== Splicing factor C9orf78 homolog (MGI:2385132), Mus musculus [Q3TQI7] ==

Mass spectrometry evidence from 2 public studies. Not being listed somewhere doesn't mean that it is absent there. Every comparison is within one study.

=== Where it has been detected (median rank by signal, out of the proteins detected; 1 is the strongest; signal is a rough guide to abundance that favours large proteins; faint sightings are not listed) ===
pancreatic epithelial cells  #3100 of 5400 (1 study)

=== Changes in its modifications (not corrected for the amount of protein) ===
S261 phosphorylation (Q3TQI7): mouse 3T3-L1 adipocytes differentiated in culture | chronic insulin vs untreated, both insulin-stimulated | 1.5× higher (n=4)
T73 phosphorylation (Q3TQI7): mouse 3T3-L1 adipocytes differentiated in culture | chronic insulin vs untreated, both insulin-stimulated | 1.6× higher (n=4)